**PS 16:0_18:2**

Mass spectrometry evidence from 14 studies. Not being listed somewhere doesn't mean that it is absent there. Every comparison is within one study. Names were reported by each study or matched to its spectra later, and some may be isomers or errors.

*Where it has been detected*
* liver (Mus musculus): 4 studies
* bulb (Allium sativum): 1 study
* shoot (Arabidopsis thaliana): 1 study
* fruit (Fragaria x ananassa): 1 study
* tongue (Homo sapiens): 1 study
* subcutaneous adipose tissue (Homo sapiens): 1 study
* visceral adipose tissue (Homo sapiens): 1 study
* blood (Homo sapiens): 1 study
* white adipose tissue (Homo sapiens): 1 study
* leaf (Lactuca sativa): 1 study
* fruit (Malus domestica): 1 study
* adrenal gland (Mus musculus): 1 study
* brown adipose tissue (Mus musculus): 1 study
* kidney (Mus musculus): 1 study
* skeletal muscle (Mus musculus): 1 study
* small intestine (Mus musculus): 1 study
* testis (Mus musculus): 1 study
* white adipose tissue (Mus musculus): 1 study
* ear skin (Mus musculus): 1 study
* lung airways (Mus musculus): 1 study
* liver tumor (Mus musculus): 1 study
* bone marrow-derived macrophages (Mus musculus): 1 study
* white adipose tissue (Myotis lucifugus): 1 study
* leaf (Ocimum basilicum): 1 study

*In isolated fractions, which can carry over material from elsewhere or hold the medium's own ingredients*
* frontal cortex, extracellular vesicles (Homo sapiens): 1 study

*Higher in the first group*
* bone marrow-derived macrophages from mice; LPS plus IFNγ vs untreated: 3.3-fold (n=4)
* brown adipose tissue of 8-10 week old male C57BL/6J mice; Fads2 knockout vs wild type: 2.7-fold (n=3)
* kidney of 8-10 week old male C57BL/6J mice; Fads2 knockout vs wild type: 3.6-fold (n=3)
* liver of 8-10 week old male C57BL/6J mice; Fads2 knockout vs wild type: 2.9-fold (n=3)
* microdissected lung airways of adult female BALB/c mice; house dust mite sensitization vs saline, filtered air: 2-fold (n=8)
* microdissected lung airways of adult male BALB/c mice; house dust mite sensitization vs saline, filtered air: 2.1-fold (n=8)
* skeletal muscle of 8-10 week old male C57BL/6J mice; Fads2 knockout vs wild type: 1.9-fold (n=3)
* testis of 8-10 week old male C57BL/6J mice; Fads2 knockout vs wild type: 18-fold (n=3)